CELE_Y67D8A.2, Phosphorylase b kinase regulatory subunit in Caenorhabditis elegans [H2L0I5]

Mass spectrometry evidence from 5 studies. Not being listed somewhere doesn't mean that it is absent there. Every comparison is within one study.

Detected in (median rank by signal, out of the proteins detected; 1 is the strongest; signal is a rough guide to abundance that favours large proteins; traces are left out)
young adult: no. 3800 of 5400 (1 study)

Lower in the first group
whole L1 larvae of Caenorhabditis elegans (wild type N2) | UV-B (60 mJ/cm2, 6 h) vs mock treatment | 1.7-fold (n=5)
whole L1 larvae of Caenorhabditis elegans lin-52(n771) mutants | UV-B (60 mJ/cm2, 6 h) vs mock treatment | 1.6-fold (n=5)
insoluble fraction of lysate from non-synchronized hsp-17 deletion Caenorhabditis elegans heated at 37 °C | added Sip1 vs no added chaperone | 1.9-fold (n=4)

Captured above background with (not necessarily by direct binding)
mixed-stage Caenorhabditis elegans whole-animal lysates, GS-tag affinity purifications | GS::RPM-1 (wild-type or ligase-dead) pull-down vs GS::GFP pull-down | 16-fold (n=6)
streptavidin pull-downs from Caenorhabditis elegans worms | UFD-3 TurboID pull-down vs no TurboID control | quantified only in UFD-3 TurboID (n=3)